Trafficking protein particle complex subunit 5 (TRAPPC5), Chlorocebus sabaeus

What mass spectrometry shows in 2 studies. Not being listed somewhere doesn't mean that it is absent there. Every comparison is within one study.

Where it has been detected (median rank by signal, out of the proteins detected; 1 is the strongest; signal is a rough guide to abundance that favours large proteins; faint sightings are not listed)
COS-7 cells; #2600 of 7900 (1 study)
Vero E6 cells; #4000 of 6100 (1 study)
Vero E6 cells (Chlorocebus sabaeus with Severe acute respiratory syndrome coronavirus 2); #4200 of 6100 (1 study)